# Arabidopsis thaliana LRK10L-1.1 LEAF RUST 10 DISEASE-RESISTANCE LOCUS RECEPTOR-LIKE PROTEIN KINASE-like 1.1

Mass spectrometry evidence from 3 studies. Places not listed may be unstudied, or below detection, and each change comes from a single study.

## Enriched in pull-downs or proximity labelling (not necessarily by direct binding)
streptavidin pull-downs from biotin-treated rhm1-1 mutant seedlings expressing TurboID-YFP-LTI6b vs streptavidin pull-downs from biotin-treated rhm1-1 mutant seedlings without TurboID construct | TurboID-YFP-LTI6b pull-down vs untagged rhm1-1 background | quantified only in LTI6b in rhm1-1 (n=3)
streptavidin pull-downs from 7-day-old Arabidopsis thaliana seedlings expressing TurboID-Venus-ROP6 vs streptavidin pull-downs from 7-day-old Arabidopsis thaliana seedlings expressing TurboID-YFP | TurboID-ROP6 pull-down vs TurboID-YFP alone, both mock-treated | quantified only in ROP6 mock (n=3)
miniTurbo proximity-labelling pull-downs from Arabidopsis thaliana seedlings | NRL5 P335L-miniTurbo pull-down vs promoter-only YFP-miniTurbo, both on control plates | 2.8× (n=6)